Title: 5565318, 26S proteasome regulatory subunit RPN11 in Aedes aegypti

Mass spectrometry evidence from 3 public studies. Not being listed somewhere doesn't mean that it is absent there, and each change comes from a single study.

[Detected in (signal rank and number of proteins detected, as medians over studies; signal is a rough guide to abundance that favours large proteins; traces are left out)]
• larva | rank 370 of 860 (1 study)
• embryo (Aedes aegypti with Wolbachia pipientis) | rank 480 of 1000 (1 study)
• Aag-2 cells | rank 680 of 1400 (1 study)
• Aag-2 cells (Aedes aegypti with Chikungunya virus) | rank 710 of 1300 (1 study)
• testis (Aedes aegypti with Wolbachia pipientis) | rank 1600 of 2400 (1 study)